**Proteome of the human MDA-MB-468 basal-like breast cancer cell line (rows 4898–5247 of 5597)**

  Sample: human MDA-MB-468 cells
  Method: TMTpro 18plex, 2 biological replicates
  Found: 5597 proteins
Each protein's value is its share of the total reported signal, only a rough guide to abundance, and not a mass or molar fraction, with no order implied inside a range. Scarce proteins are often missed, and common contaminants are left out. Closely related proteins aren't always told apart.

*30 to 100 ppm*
Gene,Name
ANKRD2,Ankyrin repeat domain-containing protein 2
APOBEC3C,DNA dC->dU-editing enzyme APOBEC-3C
CCDC174,Coiled-coil domain-containing protein 174
CDC42EP1,Cdc42 effector protein 1
COMMD6,COMM domain-containing protein 6
CTSH,Pro-cathepsin H
EDRF1,Erythroid differentiation-related factor 1
ELP4,Elongator complex protein 4
GOSR1,Golgi SNAP receptor complex member 1
GPAM,"Glycerol-3-phosphate acyltransferase 1, mitochondrial"
MIA2,Melanoma inhibitory activity protein 2
MIS18A,Protein Mis18-alpha
MTFMT,"Methionyl-tRNA formyltransferase, mitochondrial"
NDUFB4,NADH dehydrogenase [ubiquinone] 1 beta subcomplex subunit 4
PIN4,Peptidyl-prolyl cis-trans isomerase NIMA-interacting 4
PLCD3,"1-phosphatidylinositol 4,5-bisphosphate phosphodiesterase delta-3"
POFUT2,GDP-fucose protein O-fucosyltransferase 2
RNASEL,2-5A-dependent ribonuclease
SBF2,Myotubularin-related protein 13
SLC25A35,Solute carrier family 25 member 35
TRAPPC2L,Trafficking protein particle complex subunit 2-like protein
UBXN6,UBX domain-containing protein 6
WDR4,tRNA (guanine-N(7)-)-methyltransferase non-catalytic subunit WDR4
ZFYVE1,Zinc finger FYVE domain-containing protein 1

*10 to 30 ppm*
Gene,Protein
ABCB8,Mitochondrial potassium channel ATP-binding subunit
ABCD4,Lysosomal cobalamin transporter ABCD4
ABHD4,(Lyso)-N-acylphosphatidylethanolamine lipase
ACSL5,Long-chain-fatty-acid--CoA ligase 5
ADCY6,Adenylate cyclase type 6
AGPAT3,1-acyl-sn-glycerol-3-phosphate acyltransferase gamma
AGPAT5,1-acyl-sn-glycerol-3-phosphate acyltransferase epsilon
AKR1C3,Aldo-keto reductase family 1 member C3
AKT3,RAC-gamma serine/threonine-protein kinase
ALG2,"Alpha-1,3/1,6-mannosyltransferase ALG2"
AMOTL2,Angiomotin-like protein 2
ANAPC16,Anaphase-promoting complex subunit 16
ANKRD13A,Ankyrin repeat domain-containing protein 13A
ANKRD22,Ankyrin repeat domain-containing protein 22
ANKRD27,Ankyrin repeat domain-containing protein 27
ANO6,Anoctamin-6
ANTXR2,Anthrax toxin receptor 2
AP2S1,AP-2 complex subunit sigma
AP3M2,AP-3 complex subunit mu-2
ARHGAP4,Rho GTPase-activating protein 4
ARHGEF5,Rho guanine nucleotide exchange factor 5
ARL6IP4,ADP-ribosylation factor-like protein 6-interacting protein 4
ARL8A,ADP-ribosylation factor-like protein 8A
ASH1L,Histone-lysine N-methyltransferase ASH1L
ATAD2B,ATPase family AAA domain-containing protein 2B
ATOX1,Copper transport protein ATOX1
ATP10D,Phospholipid-transporting ATPase VD
ATP13A3,Polyamine-transporting ATPase 13A3
ATP5F1E,"ATP synthase F(1) complex subunit epsilon, mitochondrial"
ATP6V1G1,V-type proton ATPase subunit G 1
BIN3,Bridging integrator 3
BMP2K,BMP-2-inducible protein kinase
C9orf72,Guanine nucleotide exchange factor C9orf72
CALCOCO2,Calcium-binding and coiled-coil domain-containing protein 2
CAMKK2,Calcium/calmodulin-dependent protein kinase kinase 2
CARD14,Caspase recruitment domain-containing protein 14
CD320,CD320 antigen
CD36,Platelet glycoprotein 4
CD74,HLA class II histocompatibility antigen gamma chain
CDK11B,Cyclin-dependent kinase 11B
CDKN2AIPNL,CDKN2AIP N-terminal-like protein
CELSR1,Cadherin EGF LAG seven-pass G-type receptor 1
CENPE,Centromere-associated protein E
CENPU,Centromere protein U
CENPV,Centromere protein V
CEP250,Centrosome-associated protein CEP250
CHAC2,Glutathione-specific gamma-glutamylcyclotransferase 2
CHML,Rab proteins geranylgeranyltransferase component A 2
CHMP5,Charged multivesicular body protein 5
CHST14,Carbohydrate sulfotransferase 14
CKAP2L,Cytoskeleton-associated protein 2-like
CLGN,Calmegin
CLOCK,Circadian locomoter output cycles protein kaput
CNOT11,CCR4-NOT transcription complex subunit 11
COBL,Protein cordon-bleu
COL6A2,Collagen alpha-2(VI) chain
COL7A1,Collagen alpha-1(VII) chain
COMMD8,COMM domain-containing protein 8
COPS7A,COP9 signalosome complex subunit 7a
COQ8B,"Atypical kinase COQ8B, mitochondrial"
COX6B1,Cytochrome c oxidase subunit 6B1
CREG1,Protein CREG1
CRELD1,Protein disulfide isomerase CRELD1
CRLF3,Cytokine receptor-like factor 3
CSNK1G1,Casein kinase I isoform gamma-1
CUX1,Protein CASP
CYB561,Transmembrane ascorbate-dependent reductase CYB561
CYB561A3,Lysosomal membrane ascorbate-dependent ferrireductase CYB561A3
CYRIA,CYFIP-related Rac1 interactor A
DAB2IP,Disabled homolog 2-interacting protein
DALRD3,DALR anticodon-binding domain-containing protein 3
DCAF11,DDB1- and CUL4-associated factor 11
DCTN5,Dynactin subunit 5
DENND1A,DENN domain-containing protein 1A
DGKZ,Diacylglycerol kinase zeta
DMAC2L,"ATP synthase subunit s, mitochondrial"
DVL2,Segment polarity protein dishevelled homolog DVL-2
EFCAB14,EF-hand calcium-binding domain-containing protein 14
EHD3,EH domain-containing protein 3
EMC2,ER membrane protein complex subunit 2
EMC4,ER membrane protein complex subunit 4
EMD,Emerin
EPG5,Ectopic P granules protein 5 homolog
EPHB3,Ephrin type-B receptor 3
ERAP2,Endoplasmic reticulum aminopeptidase 2
ERH,Enhancer of rudimentary homolog
ESRP2,Epithelial splicing regulatory protein 2
EXOSC8,Exosome complex component RRP43
EZH2,Histone-lysine N-methyltransferase EZH2
F3,Tissue factor
FADS1,Acyl-CoA (8-3)-desaturase
FASTKD3,"FAST kinase domain-containing protein 3, mitochondrial"
FBXL20,F-box/LRR-repeat protein 20
FKBPL,FK506-binding protein-like
FLVCR1,Choline/ethanolamine transporter FLVCR1
FOXA1,Hepatocyte nuclear factor 3-alpha
FRK,Tyrosine-protein kinase FRK
FRMD6,FERM domain-containing protein 6
FUS,RNA-binding protein FUS
FXN,"Frataxin, mitochondrial"
GABARAP,Gamma-aminobutyric acid receptor-associated protein
GALNT1,Polypeptide N-acetylgalactosaminyltransferase 1
GALNT6,Polypeptide N-acetylgalactosaminyltransferase 6
GEMIN6,Gem-associated protein 6
GLCE,D-glucuronyl C5-epimerase
GNA12,Guanine nucleotide-binding protein subunit alpha-12
GON4L,GON-4-like protein
GPX4,Phospholipid hydroperoxide glutathione peroxidase GPX4
GSTT2B,Glutathione S-transferase theta-2B
GTPBP6,Putative GTP-binding protein 6
GUK1,Guanylate kinase
HAUS1,HAUS augmin-like complex subunit 1
HAUS3,HAUS augmin-like complex subunit 3
HIF1AN,Hypoxia-inducible factor 1-alpha inhibitor
HPS5,BLOC-2 complex member HPS5
HPSE,Heparanase
HYPK,Huntingtin-interacting protein K
IAH1,Isoamyl acetate-hydrolyzing esterase 1 homolog
IBTK,Inhibitor of Bruton tyrosine kinase
IMP3,U3 small nucleolar ribonucleoprotein protein IMP3
IQSEC2,IQ motif and SEC7 domain-containing protein 2
IRF2BPL,Probable E3 ubiquitin-protein ligase IRF2BPL
IRX5,Iroquois-class homeodomain protein IRX-5
ISY1,Pre-mRNA-splicing factor ISY1 homolog
ITSN1,Intersectin-1
JADE2,E3 ubiquitin-protein ligase Jade-2
JMJD1C,Probable JmjC domain-containing histone demethylation protein 2C
KAT2A,Histone acetyltransferase KAT2A
KAT7,Histone acetyltransferase KAT7
KATNB1,Katanin p80 WD40 repeat-containing subunit B1
KDM1B,Lysine-specific histone demethylase 2
KDM4B,Lysine-specific demethylase 4B
KDM5A,Lysine-specific demethylase 5A
KDM6A,Lysine-specific demethylase 6A
KIFC3,Kinesin-like protein KIFC3
KLRG2,Killer cell lectin-like receptor subfamily G member 2
KMT2C,Histone-lysine N-methyltransferase 2C
KTI12,Protein KTI12 homolog
L2HGDH,"L-2-hydroxyglutarate dehydrogenase, mitochondrial"
LCLAT1,Lysocardiolipin acyltransferase 1
LIN7C,Protein lin-7 homolog C
LPXN,Leupaxin
LRRC8C,Volume-regulated anion channel subunit LRRC8C
MAFF,Transcription factor MafF
MAP1LC3B,Microtubule-associated protein 1 light chain 3 beta
MAP7D1,MAP7 domain-containing protein 1
MBOAT2,Membrane-bound glycerophospholipid O-acyltransferase 2
MED10,Mediator of RNA polymerase II transcription subunit 10
MEGF9,Multiple epidermal growth factor-like domains protein 9
METTL5,rRNA N(6)-adenosine-methyltransferase METTL5
MFN2,Mitofusin-2
MFSD6,Major facilitator superfamily domain-containing protein 6
MIS12,Protein MIS12 homolog
MLLT6,Protein AF-17
MOCS1,Molybdenum cofactor biosynthesis protein 1
MOCS2,Molybdopterin synthase sulfur carrier subunit
MPDZ,Multiple PDZ domain protein
MRPL10,Large ribosomal subunit protein uL10m
MRPL21,Large ribosomal subunit protein bL21m
MRPL35,Large ribosomal subunit protein bL35m
MRPL55,Large ribosomal subunit protein mL55
MRPS18A,Large ribosomal subunit protein mL66
MRPS30,Large ribosomal subunit protein mL65
MSANTD2,Myb/SANT-like DNA-binding domain-containing protein 2
MSL2,E3 ubiquitin-protein ligase MSL2
MZT1,Mitotic-spindle organizing protein 1
NAV1,Neuron navigator 1
NBEAL1,Neurobeachin-like protein 1
NCOA6,Nuclear receptor coactivator 6
NDUFB9,NADH dehydrogenase [ubiquinone] 1 beta subcomplex subunit 9
NEXN,Nexilin
NF2,Merlin
NFKBIE,NF-kappa-B inhibitor epsilon
NFX1,Transcriptional repressor NF-X1
NFYC,Nuclear transcription factor Y subunit gamma
NHERF2,Na(+)/H(+) exchange regulatory cofactor NHE-RF2
NHP2,H/ACA ribonucleoprotein complex subunit 2
NIT1,Deaminated glutathione amidase
NMNAT1,Nicotinamide/nicotinic acid mononucleotide adenylyltransferase 1
NOL8,Nucleolar protein 8
NR2C1,Nuclear receptor subfamily 2 group C member 1
NR2C2,Nuclear receptor subfamily 2 group C member 2
NRAS,GTPase NRas
NRF1,Nuclear respiratory factor 1
NSUN6,tRNA (cytosine(72)-C(5))-methyltransferase NSUN6
NT5DC3,5'-nucleotidase domain-containing protein 3
OCLN,Occludin
OS9,Protein OS-9
OSBPL5,Oxysterol-binding protein-related protein 5
OXR1,Oxidation resistance protein 1
PACSIN1,Protein kinase C and casein kinase substrate in neurons protein 1
PAXIP1,PAX-interacting protein 1
PCBP3,Poly(rC)-binding protein 3
PCED1B,PC-esterase domain-containing protein 1B
PDE4D,"3',5'-cyclic-AMP phosphodiesterase 4D"
PDK1,"[Pyruvate dehydrogenase (acetyl-transferring)] kinase isozyme 1, mitochondrial"
PDPK1,3-phosphoinositide-dependent protein kinase 1
PEX11A,Peroxisomal membrane protein 11A
PFKFB4,"6-phosphofructo-2-kinase/fructose-2,6-bisphosphatase 4"
PGGT1B,Geranylgeranyl transferase type-1 subunit beta
PHC3,Polyhomeotic-like protein 3
PHLDB1,Pleckstrin homology-like domain family B member 1
PIBF1,Progesterone-induced-blocking factor 1
PIK3CB,"Phosphatidylinositol 4,5-bisphosphate 3-kinase catalytic subunit beta isoform"
PIK3R2,Phosphatidylinositol 3-kinase regulatory subunit beta
PIP4P1,"Type 1 phosphatidylinositol 4,5-bisphosphate 4-phosphatase"
PLEKHA5,Pleckstrin homology domain-containing family A member 5
PLEKHG3,Pleckstrin homology domain-containing family G member 3
PLEKHG4,Puratrophin-1
PLGRKT,Plasminogen receptor (KT)
PLPP6,Polyisoprenoid diphosphate/phosphate phosphohydrolase PLPP6
POF1B,Protein POF1B
POLG2,DNA polymerase subunit gamma-2
POLR2J,DNA-directed RNA polymerase II subunit RPB11-a
POLR3D,DNA-directed RNA polymerase III subunit RPC4
POTEJ,POTE ankyrin domain family member J
PPP2CB,Serine/threonine-protein phosphatase 2A catalytic subunit beta isoform
PPP3CB,Serine/threonine-protein phosphatase 2B catalytic subunit beta isoform
PRCP,Lysosomal Pro-X carboxypeptidase
PRKAR1B,cAMP-dependent protein kinase type I-beta regulatory subunit
PRPF38B,Pre-mRNA-splicing factor 38B
PRPF40B,Pre-mRNA-processing factor 40 homolog B
PTRH1,Peptidyl-tRNA hydrolase
PWWP2A,PWWP domain-containing protein 2A
QSOX1,Sulfhydryl oxidase 1
RAB22A,Ras-related protein Rab-22A
RABAC1,Prenylated Rab acceptor protein 1
RABIF,Guanine nucleotide exchange factor MSS4
RAC2,Ras-related C3 botulinum toxin substrate 2
RAI1,Retinoic acid-induced protein 1
RBFA,"Putative ribosome-binding factor A, mitochondrial"
RBL1,Retinoblastoma-like protein 1
RBM8A,RNA-binding protein 8A
RELB,Transcription factor RelB
REPS2,RalBP1-associated Eps domain-containing protein 2
RFXANK,DNA-binding protein RFXANK
RIC8B,Chaperone Ric-8B
RILPL1,RILP-like protein 1
RNF123,E3 ubiquitin-protein ligase RNF123
RNF145,RING finger protein 145
RNF170,E3 ubiquitin-protein ligase RNF170
RPUSD2,Pseudouridylate synthase RPUSD2
RTN2,Reticulon-2
SBNO2,Protein strawberry notch homolog 2
SCAF4,SR-related and CTD-associated factor 4
SGF29,SAGA-associated factor 29
SIAH2,E3 ubiquitin-protein ligase SIAH2
SIRT6,NAD-dependent protein deacylase sirtuin-6
SLC16A1,Monocarboxylate transporter 1
SLC35F6,Solute carrier family 35 member F6
SLU7,Pre-mRNA-splicing factor SLU7
SMARCAL1,SWI/SNF-related matrix-associated actin-dependent regulator of chromatin subfamily A-like protein 1
SMG6,Telomerase-binding protein EST1A
SMPDL3B,Acid sphingomyelinase-like phosphodiesterase 3b
SMURF2,E3 ubiquitin-protein ligase SMURF2
SNAPIN,SNARE-associated protein Snapin
SNTB1,Beta-1-syntrophin
SNX18,Sorting nexin-18
SNX25,Sorting nexin-25
SORBS3,Vinexin
SPIN1,Spindlin-1
SPRTN,DNA-dependent metalloprotease SPRTN
SRXN1,Sulfiredoxin-1
STAT2,Signal transducer and activator of transcription 2
STIM2,Stromal interaction molecule 2
STXBP5,Syntaxin-binding protein 5
SUOX,"Sulfite oxidase, mitochondrial"
SURF1,Surfeit locus protein 1
SYNJ1,Synaptojanin-1
SYTL1,Synaptotagmin-like protein 1
TAF3,Transcription initiation factor TFIID subunit 3
TAF4,Transcription initiation factor TFIID subunit 4
TAF9,Transcription initiation factor TFIID subunit 9
TAF9B,Transcription initiation factor TFIID subunit 9B
TCAF2,TRPM8 channel-associated factor 2
TDG,G/T mismatch-specific thymine DNA glycosylase
TENM3,Teneurin-3
TGFB1I1,Transforming growth factor beta-1-induced transcript 1 protein
TLE1,Transducin-like enhancer protein 1
TM9SF1,Transmembrane 9 superfamily member 1
TMCC3,Transmembrane and coiled-coil domain protein 3
TMED7,Transmembrane emp24 domain-containing protein 7
TMEM168,Transmembrane protein 168
TMEM62,Transmembrane protein 62
TNIP1,TNFAIP3-interacting protein 1
TRAF7,E3 ubiquitin-protein ligase TRAF7
TSC1,Hamartin
TSEN2,tRNA-splicing endonuclease subunit Sen2
TSPAN14,Tetraspanin-14
TTC7A,Tetratricopeptide repeat protein 7A
TTN,Titin
TUBA1A,Tubulin alpha-1A chain
TUBAL3,Tubulin alpha chain-like 3
TUSC3,Dolichyl-diphosphooligosaccharide--protein glycosyltransferase subunit TUSC3
UBAP1,Ubiquitin-associated protein 1
UBE2Q2,Ubiquitin-conjugating enzyme E2 Q2
UBR3,E3 ubiquitin-protein ligase UBR3
UQCC2,Ubiquinol-cytochrome c reductase complex assembly factor 2
UQCC6,Ubiquinol-cytochrome c reductase complex assembly factor 6
UQCRQ,Cytochrome b-c1 complex subunit 8
UROD,Uroporphyrinogen decarboxylase
USP13,Ubiquitin carboxyl-terminal hydrolase 13
VAMP2,Vesicle-associated membrane protein 2
VASN,Vasorin
VPS26C,Vacuolar protein sorting-associated protein 26C
VPS4A,Vacuolar protein sorting-associated protein 4A
WDR54,WD repeat-containing protein 54
WWP1,NEDD4-like E3 ubiquitin-protein ligase WWP1
YEATS2,YEATS domain-containing protein 2
YIPF4,Protein YIPF4
YJU2B,Probable splicing factor YJU2B
ZBED6,Zinc finger BED domain-containing protein 6
ZBTB7B,Zinc finger and BTB domain-containing protein 7B
ZC3HAV1L,Zinc finger CCCH-type antiviral protein 1-like
ZFHX3,Zinc finger homeobox protein 3
ZFP36L2,mRNA decay activator protein ZFP36L2
ZFYVE26,Zinc finger FYVE domain-containing protein 26
ZMIZ2,Zinc finger MIZ domain-containing protein 2
ZMYM2,Zinc finger MYM-type protein 2
ZMYND11,Zinc finger MYND domain-containing protein 11
ZNF148,Zinc finger protein 148
ZNF281,Zinc finger protein 281
ZNF346,Zinc finger protein 346
ZNF507,Zinc finger protein 507
ZNF532,Zinc finger protein 532
ZNF592,Zinc finger protein 592